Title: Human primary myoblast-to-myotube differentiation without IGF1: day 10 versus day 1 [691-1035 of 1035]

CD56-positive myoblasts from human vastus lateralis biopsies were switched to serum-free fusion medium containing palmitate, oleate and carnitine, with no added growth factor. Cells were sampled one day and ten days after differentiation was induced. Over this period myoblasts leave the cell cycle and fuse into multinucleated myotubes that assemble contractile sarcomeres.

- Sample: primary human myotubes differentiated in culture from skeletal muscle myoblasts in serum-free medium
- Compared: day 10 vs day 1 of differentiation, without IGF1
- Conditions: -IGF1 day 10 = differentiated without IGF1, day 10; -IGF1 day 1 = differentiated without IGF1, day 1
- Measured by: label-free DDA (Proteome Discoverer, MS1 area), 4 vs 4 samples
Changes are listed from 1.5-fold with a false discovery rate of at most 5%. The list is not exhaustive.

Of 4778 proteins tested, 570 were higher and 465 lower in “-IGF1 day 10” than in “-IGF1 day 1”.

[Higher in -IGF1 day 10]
symbol	description	fold_change	same_direction_in	q
BCL2L1	Bcl-2-like protein 1	1.9×	4/4	0.002
ARL8A	ADP-ribosylation factor-like protein 8A	1.9×	4/4	0.004
AGPAT5	1-acyl-sn-glycerol-3-phosphate acyltransferase epsilon	1.9×	4/4	0.004
PSME4	Proteasome activator complex subunit 4	1.9×	4/4	0.01
MACF1	Microtubule-actin cross-linking factor 1, isoforms 1/2/3/4/5	1.9×	4/4	0.002
COL3A1	Collagen alpha-1(III) chain	1.9×	4/4	0.001
IREB2	Iron-responsive element-binding protein 2	1.9×	4/4	0.009
SEPTIN7	Septin-7	1.9×	4/4	0.04
CACNB1	Voltage-dependent L-type calcium channel subunit beta-1	1.9×	4/4	0.02
GYS1	Glycogen [starch] synthase, muscle	1.9×	4/4	0.001
NAPRT	Nicotinate phosphoribosyltransferase	1.9×	4/4	0.009
PGM5	Phosphoglucomutase-like protein 5	1.9×	4/4	0.04
LIMCH1	LIM and calponin homology domains-containing protein 1	1.9×	4/4	0.02
SLC1A5	Neutral amino acid transporter B(0)	1.9×	4/4	0.003
USP7	Ubiquitin carboxyl-terminal hydrolase 7	1.9×	4/4	0.003
TBC1D24	TBC1 domain family member 24	1.9×	4/4	0.02
TPPP3	Tubulin polymerization-promoting protein family member 3	1.9×	4/4	0.008
FAM50A	Protein FAM50A	1.9×	4/4	0.008
DHX29	ATP-dependent RNA helicase DHX29	1.9×	4/4	0.01
PPME1	Protein phosphatase methylesterase 1	1.9×	4/4	0.002
GYG1	Glycogenin-1	1.9×	4/4	0.002
ARHGAP12	Rho GTPase-activating protein 12	1.9×	4/4	0.03
MAGED2	Melanoma-associated antigen D2	1.9×	4/4	0.001
ALDH4A1	Delta-1-pyrroline-5-carboxylate dehydrogenase, mitochondrial	1.9×	4/4	0.001
NUDT9	ADP-ribose pyrophosphatase, mitochondrial	1.9×	4/4	0.03
KIAA1217	Sickle tail protein homolog	1.9×	4/4	0.001
ANKRD62	Ankyrin repeat domain-containing protein 62	1.9×	4/4	0.005
TFCP2	Alpha-globin transcription factor CP2	1.9×	4/4	0.03
SYTL2	Synaptotagmin-like protein 2	1.9×	4/4	0.02
CDV3	Protein CDV3 homolog	1.9×	4/4	0.03
SPRY2	Protein sprouty homolog 2	1.9×	4/4	0.01
NUDCD2	NudC domain-containing protein 2	1.9×	4/4	0.04
DST	Dystonin	1.9×	4/4	0.0009
GGA1	ADP-ribosylation factor-binding protein GGA1	1.9×	4/4	0.01
PLXNB2	Plexin-B2	1.9×	4/4	0.006
PCDH7	Protocadherin-7	1.9×	4/4	0.004
GATD1	Glutamine amidotransferase-like class 1 domain-containing protein 1	1.8×	4/4	0.003
GIT2	ARF GTPase-activating protein GIT2	1.8×	4/4	0.003
HSP90AB4P	Putative heat shock protein HSP 90-beta 4	1.8×	4/4	0.02
WDR12	Ribosome biogenesis protein WDR12	1.8×	4/4	0.007
DPAGT1	UDP-N-acetylglucosamine--dolichyl-phosphate N-acetylglucosaminephosphotransferase	1.8×	4/4	0.02
ACAA2	3-ketoacyl-CoA thiolase, mitochondrial	1.8×	4/4	0.001
SYNE1	Nesprin-1	1.8×	4/4	0.004
RNPEP	Aminopeptidase B	1.8×	4/4	0.0007
CLASP1	CLIP-associating protein 1	1.8×	4/4	0.003
SMU1	WD40 repeat-containing protein SMU1	1.8×	4/4	0.003
LACC1	Purine nucleoside phosphorylase LACC1	1.8×	4/4	0.009
CYB5B	Cytochrome b5 type B	1.8×	4/4	0.003
SLC27A1	Long-chain fatty acid transport protein 1	1.8×	4/4	0.03
GOLGA3	Golgin subfamily A member 3	1.8×	4/4	0.003
TMEM201	Transmembrane protein 201	1.8×	4/4	0.01
PRKAG1	5'-AMP-activated protein kinase subunit gamma-1	1.8×	4/4	0.02
FAM177A1	Protein FAM177A1	1.8×	4/4	0.02
GNAI3	Guanine nucleotide-binding protein G(i) subunit alpha-3	1.8×	4/4	0.004
COL14A1	Collagen alpha-1(XIV) chain	1.8×	4/4	0.01
DDB2	DNA damage-binding protein 2	1.8×	4/4	0.004
NAGLU	Alpha-N-acetylglucosaminidase	1.8×	4/4	0.04
SHFL	Shiftless antiviral inhibitor of ribosomal frameshifting protein	1.8×	4/4	0.03
RPL7L1	Ribosomal protein uL30-like	1.8×	4/4	0.01
MAP3K4	Mitogen-activated protein kinase kinase kinase 4	1.8×	4/4	0.02
CERT1	Ceramide transfer protein	1.8×	4/4	0.005
PURB	Transcriptional regulator protein Pur-beta	1.8×	4/4	0.001
PCBD1	Pterin-4-alpha-carbinolamine dehydratase	1.8×	4/4	0.001
MTIF2	Translation initiation factor IF-2, mitochondrial	1.8×	4/4	0.03
JSRP1	Junctional sarcoplasmic reticulum protein 1	1.8×	4/4	0.002
GATAD2B	Transcriptional repressor p66-beta	1.8×	4/4	0.02
RABGGTA	Geranylgeranyl transferase type-2 subunit alpha	1.8×	4/4	0.004
NOL3	Nucleolar protein 3	1.8×	4/4	0.01
CKB	Creatine kinase B-type	1.8×	4/4	0.0009
CHAMP1	Chromosome alignment-maintaining phosphoprotein 1	1.8×	4/4	0.002
VPS41	Vacuolar protein sorting-associated protein 41 homolog	1.8×	4/4	0.008
COL5A2	Collagen alpha-2(V) chain	1.8×	4/4	0.004
NADK2	NAD kinase 2, mitochondrial	1.8×	4/4	0.02
SLC25A4	ADP/ATP translocase 1	1.7×	4/4	0.003
SON	Protein SON	1.7×	4/4	0.02
GAMT	Guanidinoacetate N-methyltransferase	1.7×	4/4	0.02
HSPA12A	Heat shock 70 kDa protein 12A	1.7×	4/4	0.005
CYRIB	CYFIP-related Rac1 interactor B	1.7×	4/4	0.001
BCAS1	Breast carcinoma-amplified sequence 1	1.7×	4/4	0.002
RABL3	Rab-like protein 3	1.7×	4/4	0.007
HSD17B10	3-hydroxyacyl-CoA dehydrogenase type-2	1.7×	4/4	0.0008
NEXN	Nexilin	1.7×	4/4	0.002
TNS1	Tensin-1	1.7×	4/4	0.007
TTN	Titin	1.7×	4/4	0.01
DYNLT3	Dynein light chain Tctex-type 3	1.7×	4/4	0.002
FMNL3	Formin-like protein 3	1.7×	4/4	0.008
GRSF1	G-rich sequence factor 1	1.7×	4/4	0.04
EIF4A2	Eukaryotic initiation factor 4A-II	1.7×	4/4	0.0007
IDH1	Isocitrate dehydrogenase [NADP] cytoplasmic	1.7×	4/4	0.01
ASAH1	Acid ceramidase	1.7×	4/4	0.001
PGGT1B	Geranylgeranyl transferase type-1 subunit beta	1.7×	4/4	0.03
ARMCX3	Armadillo repeat-containing X-linked protein 3	1.7×	4/4	0.004
DAB2	Disabled homolog 2	1.7×	4/4	0.01
HSPA1B	Heat shock 70 kDa protein 1B	1.7×	4/4	0.002
ARHGAP10	Rho GTPase-activating protein 10	1.7×	4/4	0.03
GALK1	Galactokinase	1.7×	4/4	0.002
FASN	Fatty acid synthase	1.7×	4/4	0.002
PTRH2	Peptidyl-tRNA hydrolase 2, mitochondrial	1.7×	4/4	0.005
THOC6	THO complex subunit 6	1.7×	4/4	0.001
PFDN4	Prefoldin subunit 4	1.7×	4/4	0.05
SGSH	N-sulphoglucosamine sulphohydrolase	1.7×	4/4	0.02
HEBP2	Heme-binding protein 2	1.7×	4/4	0.002
MYADM	Myeloid-associated differentiation marker	1.7×	4/4	0.003
SPTBN1	Spectrin beta chain, non-erythrocytic 1	1.7×	4/4	0.001
BORCS6	BLOC-1-related complex subunit 6	1.7×	4/4	0.02
SPATS2L	SPATS2-like protein	1.7×	4/4	0.002
ALDH1B1	Aldehyde dehydrogenase X, mitochondrial	1.7×	4/4	0.004
SLC7A1	High affinity cationic amino acid transporter 1	1.7×	4/4	0.04
COL6A1	Collagen alpha-1(VI) chain	1.7×	4/4	0.007
KIF1B	Kinesin-like protein KIF1B	1.7×	4/4	0.007
GPR107	Protein GPR107	1.7×	4/4	0.04
ATAD1	Outer mitochondrial transmembrane helix translocase	1.7×	4/4	0.02
ARPC5L	Actin-related protein 2/3 complex subunit 5-like protein	1.7×	4/4	0.01
MECP2	Methyl-CpG-binding protein 2	1.7×	4/4	0.007
IDH2	Isocitrate dehydrogenase [NADP], mitochondrial	1.7×	4/4	0.001
COL1A1	Collagen alpha-1(I) chain	1.7×	4/4	0.001
SEPTIN5	Septin-5	1.7×	4/4	0.006
YWHAG	14-3-3 protein gamma	1.7×	4/4	0.002
SUN2	SUN domain-containing protein 2	1.7×	4/4	0.008
TMEM165	Putative divalent cation/proton antiporter TMEM165	1.7×	4/4	0.01
SVIL	Supervillin	1.7×	4/4	0.006
HDHD5	Haloacid dehalogenase-like hydrolase domain-containing 5	1.7×	4/4	0.02
PTGR2	Prostaglandin reductase 2	1.7×	4/4	0.009
STRN3	Striatin-3	1.7×	4/4	0.03
CD47	Leukocyte surface antigen CD47	1.6×	4/4	0.001
CCNY	Cyclin-Y	1.6×	4/4	0.006
PCCA	Propionyl-CoA carboxylase alpha chain, mitochondrial	1.6×	4/4	0.02
TRAF6	TNF receptor-associated factor 6	1.6×	4/4	0.03
ACLY	ATP-citrate synthase	1.6×	4/4	0.003
GCLC	Glutamate--cysteine ligase catalytic subunit	1.6×	4/4	0.03
CTHRC1	Collagen triple helix repeat-containing protein 1	1.6×	4/4	0.009
FXR1	RNA-binding protein FXR1	1.6×	4/4	0.002
APRT	Adenine phosphoribosyltransferase	1.6×	4/4	0.003
PBXIP1	Pre-B-cell leukemia transcription factor-interacting protein 1	1.6×	4/4	0.004
SNF8	Vacuolar-sorting protein SNF8	1.6×	4/4	0.04
DYNC1LI2	Cytoplasmic dynein 1 light intermediate chain 2	1.6×	4/4	0.004
CDH15	Cadherin-15	1.6×	4/4	0.003
TPP2	Tripeptidyl-peptidase 2	1.6×	4/4	0.003
RTN2	Reticulon-2	1.6×	4/4	0.02
PSMD1	26S proteasome non-ATPase regulatory subunit 1	1.6×	4/4	0.004
USE1	Vesicle transport protein USE1	1.6×	4/4	0.004
MOB4	MOB-like protein phocein	1.6×	4/4	0.03
MAP1LC3B	Microtubule-associated protein 1 light chain 3 beta	1.6×	4/4	0.002
NUP50	Nuclear pore complex protein Nup50	1.6×	4/4	0.002
DPH5	Diphthine methyl ester synthase	1.6×	4/4	0.004
CNOT9	CCR4-NOT transcription complex subunit 9	1.6×	4/4	0.007
VPS53	Vacuolar protein sorting-associated protein 53 homolog	1.6×	4/4	0.003
RWDD1	RWD domain-containing protein 1	1.6×	4/4	0.01
FMNL1	Formin-like protein 1	1.6×	4/4	0.01
ACO1	Cytoplasmic aconitate hydratase	1.6×	4/4	0.001
SQLE	Squalene monooxygenase	1.6×	4/4	0.04
NFKBIB	NF-kappa-B inhibitor beta	1.6×	4/4	0.02
POLR1G	DNA-directed RNA polymerase I subunit RPA34	1.6×	4/4	0.006
EBP	3-beta-hydroxysteroid-Delta(8),Delta(7)-isomerase	1.6×	4/4	0.008
ACSL3	Fatty acid CoA ligase Acsl3	1.6×	4/4	0.001
ME1	NADP-dependent malic enzyme	1.6×	4/4	0.01
DOCK11	Dedicator of cytokinesis protein 11	1.6×	4/4	0.02
IRGQ	Immunity-related GTPase family Q protein	1.6×	4/4	0.003
HSPA5	Endoplasmic reticulum chaperone BiP	1.6×	4/4	0.004
HIBADH	3-hydroxyisobutyrate dehydrogenase, mitochondrial	1.6×	4/4	0.003
ISOC2	Isochorismatase domain-containing protein 2	1.6×	4/4	0.009
ABHD11	sn-1-specific diacylglycerol lipase ABHD11	1.6×	4/4	0.004
HSP90AB1	Heat shock protein HSP 90-beta	1.6×	4/4	0.001
HSPG2	Basement membrane-specific heparan sulfate proteoglycan core protein	1.6×	4/4	0.02
AHNAK2	Protein AHNAK2	1.6×	4/4	0.002
EIF2B4	Translation initiation factor eIF2B subunit delta	1.6×	4/4	0.01
GLRX	Glutaredoxin-1	1.6×	4/4	0.05
MRPL28	Large ribosomal subunit protein bL28m	1.6×	4/4	0.04
CRIP2	Cysteine-rich protein 2	1.6×	4/4	0.03
GOLGA4	Golgin subfamily A member 4	1.6×	4/4	0.03
UCK2	Uridine-cytidine kinase 2	1.6×	4/4	0.02
SOD2	Superoxide dismutase [Mn], mitochondrial	1.6×	4/4	0.008
ITGA11	Integrin alpha-11	1.6×	4/4	0.02
SLC25A20	Mitochondrial carnitine/acylcarnitine carrier protein	1.6×	4/4	0.003
SNX8	Sorting nexin-8	1.6×	4/4	0.01
UBR4	E3 ubiquitin-protein ligase UBR4	1.6×	4/4	0.002
OGA	Protein O-GlcNAcase	1.6×	4/4	0.007
INPP4B	Inositol polyphosphate 4-phosphatase type II	1.6×	4/4	0.03
PPM1F	Protein phosphatase 1F	1.6×	4/4	0.02
OLFML2B	Olfactomedin-like protein 2B	1.6×	4/4	0.01
PRUNE1	Exopolyphosphatase PRUNE1	1.6×	4/4	0.03
EIF3A	Eukaryotic translation initiation factor 3 subunit A	1.6×	4/4	0.003
TSPAN14	Tetraspanin-14	1.6×	4/4	0.03
NIFK	MKI67 FHA domain-interacting nucleolar phosphoprotein	1.6×	4/4	0.02
TMEM109	Voltage-gated monoatomic cation channel TMEM109	1.6×	4/4	0.003
TPM1	Tropomyosin alpha-1 chain	1.6×	4/4	0.005
LAMB2	Laminin subunit beta-2	1.6×	4/4	0.003
RPRD2	Regulation of nuclear pre-mRNA domain-containing protein 2	1.6×	4/4	0.008
PREB	Guanine nucleotide-exchange factor SEC12	1.6×	4/4	0.01
CFL2	Cofilin-2	1.6×	4/4	0.01
NSDHL	Sterol-4-alpha-carboxylate 3-dehydrogenase, decarboxylating	1.6×	4/4	0.002
KLC2	Kinesin light chain 2	1.6×	4/4	0.009
SWAP70	Switch-associated protein 70	1.6×	4/4	0.002
FKBP3	Peptidyl-prolyl cis-trans isomerase FKBP3	1.6×	4/4	0.005
PRMT5	Protein arginine N-methyltransferase 5	1.6×	4/4	0.004
PPP6R2	Serine/threonine-protein phosphatase 6 regulatory subunit 2	1.6×	4/4	0.02
TP53I11	Tumor protein p53-inducible protein 11	1.6×	4/4	0.02
MTX3	Metaxin-3	1.6×	4/4	0.02
CDC37L1	Hsp90 co-chaperone Cdc37-like 1	1.5×	4/4	0.03
TMF1	TATA element modulatory factor	1.5×	4/4	0.008
UACA	Uveal autoantigen with coiled-coil domains and ankyrin repeats	1.5×	4/4	0.01
PMVK	Phosphomevalonate kinase	1.5×	4/4	0.01
PSMC4	26S proteasome regulatory subunit 6B	1.5×	4/4	0.005
CIRBP	Cold-inducible RNA-binding protein	1.5×	4/4	0.007
TYMP	Thymidine phosphorylase	1.5×	4/4	0.05
SLC39A10	Zinc transporter ZIP10	1.5×	4/4	0.003
GABARAP	Gamma-aminobutyric acid receptor-associated protein	1.5×	4/4	0.002
ODR4	Protein odr-4 homolog	1.5×	4/4	0.05
TOLLIP	Toll-interacting protein	1.5×	4/4	0.01
PABPC4	Polyadenylate-binding protein 4	1.5×	4/4	0.004
GPX7	Glutathione peroxidase 7	1.5×	4/4	0.03
MACROD1	ADP-ribose glycohydrolase MACROD1	1.5×	4/4	0.007
ECHS1	Enoyl-CoA hydratase, mitochondrial	1.5×	4/4	0.009
GATM	Glycine amidinotransferase, mitochondrial	1.5×	4/4	0.002
DNAJC13	DnaJ homolog subfamily C member 13	1.5×	4/4	0.01
PCK2	Phosphoenolpyruvate carboxykinase [GTP], mitochondrial	1.5×	4/4	0.02
GATD3B	Glutamine amidotransferase-like class 1 domain-containing protein 3B, mitochondrial	1.5×	4/4	0.004
PPP1R7	Protein phosphatase 1 regulatory subunit 7	1.5×	4/4	0.002
RABGAP1	Rab GTPase-activating protein 1	1.5×	4/4	0.01
OCRL	Inositol polyphosphate 5-phosphatase OCRL	1.5×	4/4	0.03
ARMC8	Armadillo repeat-containing protein 8	1.5×	4/4	0.03
PDCL3	Phosducin-like protein 3	1.5×	4/4	0.005
NAPG	Gamma-soluble NSF attachment protein	1.5×	4/4	0.04
ST13	Hsc70-interacting protein	1.5×	4/4	0.002
SETD3	Actin-histidine N-methyltransferase	1.5×	4/4	0.03
AK3	GTP:AMP phosphotransferase AK3, mitochondrial	1.5×	4/4	0.005
EPM2AIP1	EPM2A-interacting protein 1	1.5×	4/4	0.05
RSF1	Remodeling and spacing factor 1	1.5×	4/4	0.02

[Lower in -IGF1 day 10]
gene	protein_name	fold_change	same_direction_in	q
HMOX1	Heme oxygenase 1	1.7×	4/4	0.004
SLFN5	Schlafen family member 5	1.7×	4/4	0.01
CNOT2	CCR4-NOT transcription complex subunit 2	1.7×	4/4	0.002
GTF2F2	General transcription factor IIF subunit 2	1.7×	4/4	0.02
NELFE	Negative elongation factor E	1.7×	4/4	0.03
CAPG	Macrophage-capping protein	1.7×	4/4	0.001
ELOVL1	Very long chain fatty acid elongase 1	1.7×	4/4	0.003
GMPS	GMP synthase [glutamine-hydrolyzing]	1.7×	4/4	0.001
SLC4A7	Sodium bicarbonate cotransporter 3	1.7×	4/4	0.03
AAAS	Aladin	1.7×	4/4	0.03
PTK7	Inactive tyrosine-protein kinase 7	1.7×	4/4	0.007
CASP4	Caspase-4	1.6×	4/4	0.04
LMO7	LIM domain only protein 7	1.6×	4/4	0.002
MSH2	DNA mismatch repair protein Msh2	1.6×	4/4	0.03
PACSIN2	Protein kinase C and casein kinase substrate in neurons protein 2	1.6×	4/4	0.008
SLC2A3	Solute carrier family 2, facilitated glucose transporter member 3	1.6×	4/4	0.02
FCGRT	IgG receptor FcRn large subunit p51	1.6×	4/4	0.03
CLN5	Bis(monoacylglycero)phosphate synthase CLN5	1.6×	4/4	0.01
TRAM1	Translocating chain-associated membrane protein 1	1.6×	4/4	0.01
MCMBP	Mini-chromosome maintenance complex-binding protein	1.6×	4/4	0.04
GSDME	Gasdermin-E	1.6×	4/4	0.02
ADSS2	Adenylosuccinate synthetase isozyme 2	1.6×	4/4	0.007
SLC25A10	Mitochondrial dicarboxylate carrier	1.6×	4/4	0.007
MGLL	Monoglyceride lipase	1.6×	4/4	0.003
LDHA	L-lactate dehydrogenase A chain	1.6×	4/4	0.001
LPGAT1	Acyl-CoA:lysophosphatidylglycerol acyltransferase 1	1.6×	4/4	0.04
PRPS1	Ribose-phosphate pyrophosphokinase 1	1.6×	4/4	0.002
GLTP	Glycolipid transfer protein	1.6×	4/4	0.02
PRKCA	Protein kinase C alpha type	1.6×	4/4	0.008
ENO1	Alpha-enolase	1.6×	4/4	0.0008
ME2	NAD-dependent malic enzyme, mitochondrial	1.6×	4/4	0.002
SNRPG	Small nuclear ribonucleoprotein G	1.6×	4/4	0.04
KIF2B	Kinesin-like protein KIF2B	1.6×	4/4	0.002
SYMPK	Symplekin	1.6×	4/4	0.02
LYZ	Lysozyme C	1.6×	4/4	0.002
COG7	Conserved oligomeric Golgi complex subunit 7	1.6×	4/4	0.009
PPP1CC	Serine/threonine-protein phosphatase PP1-gamma catalytic subunit	1.6×	4/4	0.04
RETREG2	Reticulophagy regulator 2	1.6×	4/4	0.02
RPS26	Small ribosomal subunit protein eS26	1.6×	4/4	0.001
DAZAP1	DAZ-associated protein 1	1.6×	4/4	0.003
PPIF	Peptidyl-prolyl cis-trans isomerase F, mitochondrial	1.6×	4/4	0.008
CNN2	Calponin-2	1.6×	4/4	0.002
TUBA1C	Tubulin alpha-1C chain	1.6×	4/4	0.02
POLDIP3	Polymerase delta-interacting protein 3	1.6×	4/4	0.01
GSDMD	Gasdermin-D	1.6×	4/4	0.05
SMARCA5	SWI/SNF-related matrix-associated actin-dependent regulator of chromatin subfamily A member 5	1.6×	4/4	0.02
ECI2	Enoyl-CoA delta isomerase 2	1.6×	4/4	0.002
AP1S1	AP-1 complex subunit sigma-1A	1.6×	4/4	0.03
SUMO3	Small ubiquitin-related modifier 3	1.6×	4/4	0.03
PPP1R9B	Neurabin-2	1.6×	4/4	0.01
ADAR	Double-stranded RNA-specific adenosine deaminase	1.6×	4/4	0.01
ICMT	Protein-S-isoprenylcysteine O-methyltransferase	1.6×	4/4	0.01
TCERG1	Transcription elongation regulator 1	1.6×	4/4	0.008
COTL1	Coactosin-like protein	1.6×	4/4	0.004
GPN1	GPN-loop GTPase 1	1.6×	4/4	0.001
FAM162A	Protein FAM162A	1.6×	4/4	0.007
DNAJC8	DnaJ homolog subfamily C member 8	1.6×	4/4	0.001
DHRS1	Dehydrogenase/reductase SDR family member 1	1.6×	4/4	0.04
GPX1	Glutathione peroxidase 1	1.6×	4/4	0.003
ACAP2	Arf-GAP with coiled-coil, ANK repeat and PH domain-containing protein 2	1.6×	4/4	0.03
CKAP4	Cytoskeleton-associated protein 4	1.6×	4/4	0.003
UQCC1	Ubiquinol-cytochrome c reductase complex assembly factor 1	1.6×	3/3	0.04
PIP4K2C	Phosphatidylinositol 5-phosphate 4-kinase type-2 gamma	1.6×	4/4	0.02
HNRNPF	Heterogeneous nuclear ribonucleoprotein F	1.6×	4/4	0.009
PC	Pyruvate carboxylase, mitochondrial	1.6×	4/4	0.003
HNRNPH1	Heterogeneous nuclear ribonucleoprotein H	1.6×	4/4	0.004
PTPN14	Tyrosine-protein phosphatase non-receptor type 14	1.6×	4/4	0.02
SMAP	Small acidic protein	1.6×	4/4	0.001
ANP32A	Acidic leucine-rich nuclear phosphoprotein 32 family member A	1.6×	4/4	0.02
LRRC59	Leucine-rich repeat-containing protein 59	1.6×	4/4	0.001
CTSZ	Cathepsin Z	1.6×	4/4	0.003
SLC7A5	Large neutral amino acids transporter small subunit 1	1.6×	4/4	0.006
QRICH1	Transcriptional regulator QRICH1	1.6×	4/4	0.04
C11orf68	UPF0696 protein C11orf68	1.6×	4/4	0.007
RAI14	Ankycorbin	1.6×	4/4	0.02
CLIC1	Chloride intracellular channel protein 1	1.5×	4/4	0.001
RNF114	E3 ubiquitin-protein ligase RNF114	1.5×	4/4	0.01
GMFG	Glia maturation factor gamma	1.5×	3/3	0.02
RCC2	Protein RCC2	1.5×	4/4	0.004
RALA	Ras-related protein Ral-A	1.5×	4/4	0.001
FNDC3B	Fibronectin type III domain-containing protein 3B	1.5×	4/4	0.004
MARCKS	Myristoylated alanine-rich C-kinase substrate	1.5×	4/4	0.003
ACP2	Lysosomal acid phosphatase	1.5×	4/4	0.04
CLIP2	CAP-Gly domain-containing linker protein 2	1.5×	4/4	0.01
MRI1	Methylthioribose-1-phosphate isomerase	1.5×	4/4	0.03
ERLIN1	Erlin-1	1.5×	4/4	0.02
NDUFA9	NADH dehydrogenase [ubiquinone] 1 alpha subcomplex subunit 9, mitochondrial	1.5×	4/4	0.003
GNPDA2	Glucosamine-6-phosphate deaminase 2	1.5×	4/4	0.03
NCAPD2	Condensin complex subunit 1	1.5×	4/4	0.02
MEAK7	MTOR-associated protein MEAK7	1.5×	4/4	0.01
SAMD4B	Protein Smaug homolog 2	1.5×	4/4	0.04
STK38	Serine/threonine-protein kinase 38	1.5×	4/4	0.02
TPRG1L	Tumor protein p63-regulated gene 1-like protein	1.5×	4/4	0.05
ITGA5	Integrin alpha-5	1.5×	4/4	0.006
PTPRS	Receptor-type tyrosine-protein phosphatase S	1.5×	4/4	0.04
ITGB1	Integrin beta-1	1.5×	4/4	0.002
STK24	Serine/threonine-protein kinase 24	1.5×	4/4	0.008
TPM4	Tropomyosin alpha-4 chain	1.5×	4/4	0.001
TPMT	Thiopurine S-methyltransferase	1.5×	4/4	0.04
TRIM56	E3 ubiquitin-protein ligase TRIM56	1.5×	4/4	0.05
ATP2B1	Plasma membrane calcium-transporting ATPase 1	1.5×	4/4	0.002
SGTB	Small glutamine-rich tetratricopeptide repeat-containing protein beta	1.5×	4/4	0.03
FSCN1	Fascin	1.5×	4/4	0.005
MYL9	Myosin regulatory light polypeptide 9	1.5×	4/4	0.008
SSRP1	FACT complex subunit SSRP1	1.5×	4/4	0.007
NUDT5	ADP-sugar pyrophosphatase	1.5×	4/4	0.001
TRIM25	E3 ubiquitin/ISG15 ligase TRIM25	1.5×	4/4	0.01
FNDC3A	Fibronectin type-III domain-containing protein 3A	1.5×	4/4	0.05
VMP1	Vacuole membrane protein 1	1.5×	4/4	0.04
G6PD	Glucose-6-phosphate 1-dehydrogenase	1.5×	4/4	0.003
UBE2L3	Ubiquitin-conjugating enzyme E2 L3	1.5×	4/4	0.009
RAB34	Ras-related protein Rab-34	1.5×	4/4	0.01
TBC1D5	TBC1 domain family member 5	1.5×	4/4	0.02
CD151	CD151 antigen	1.5×	4/4	0.01
CNPY4	Protein canopy homolog 4	1.5×	4/4	0.008
ANXA2	Annexin A2	1.5×	4/4	0.003
YWHAH	14-3-3 protein eta	1.5×	4/4	0.003